Drosophila melanogaster Uncharacterized protein, isoform C (CG30122)

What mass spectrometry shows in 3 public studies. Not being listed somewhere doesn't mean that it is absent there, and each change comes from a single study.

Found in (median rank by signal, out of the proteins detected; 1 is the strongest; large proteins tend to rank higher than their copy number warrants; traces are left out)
• whole body | #770 of 3100 (1 study)
• male accessory gland | #1000 of 1600 (1 study)

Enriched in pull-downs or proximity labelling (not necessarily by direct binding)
• NeutrAvidin pull-downs of biotinylated proteins from fat body of Drosophila melanogaster larvae 0 h after wing imaginal disc ablation | cytosolic V5-TurboID vs lacZ without TurboID | 6.8x (n=3)
• NeutrAvidin pull-downs of biotinylated proteins from fat body of non-ablated Drosophila melanogaster larvae, sampled at the 0 h time point | cytosolic V5-TurboID vs lacZ without TurboID | quantified only in cytosolic V5-TurboID (n=3)